**pit Probable ATP-dependent RNA helicase pitchoune in Drosophila melanogaster**

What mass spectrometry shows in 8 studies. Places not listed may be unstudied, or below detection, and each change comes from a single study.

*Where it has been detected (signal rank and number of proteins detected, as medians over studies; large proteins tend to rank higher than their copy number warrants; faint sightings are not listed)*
• S2R+ cells: #1300 of 4200 (1 study)
• prepupa: #2300 of 6900 (1 study)
• larva: #2900 of 5100 (2 studies, 2400 to 3300)

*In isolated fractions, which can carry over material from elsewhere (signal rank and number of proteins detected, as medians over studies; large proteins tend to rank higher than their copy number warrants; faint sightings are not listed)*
• L2-4 cells, final pellet: #160 of 3300 (1 study)
• Kc167 cells, nucleus: #380 of 3600 (1 study)
• embryo, nucleus: #590 of 3600 (1 study)
• L2-4 cells, membranes: #730 of 3900 (1 study)
• L2-4 cells, cytoplasm: #800 of 3300 (1 study)
• L2-4 cells, chromatin: #850 of 3400 (1 study)
• L2-4 cells, soluble nuclear extract: #940 of 3800 (1 study)

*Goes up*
• P. entomophila infection (16 h) vs uninfected [dissected guts of adult male Drosophila melanogaster]: 1.9x (n=5)
• P. entomophila infection (16 h) vs uninfected [dissected guts of adult female Drosophila melanogaster]: 1.9x (n=5)

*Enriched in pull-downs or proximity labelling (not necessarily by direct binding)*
• UV crosslinked vs non-crosslinked [oligo-dT polyA+ RNA pull-downs from Drosophila S2 cells]: 8.7x (n=3)
• formaldehyde crosslinked vs non-crosslinked [oligo-dT polyA+ RNA pull-downs from Drosophila S2 cells]: 5.3x (n=3)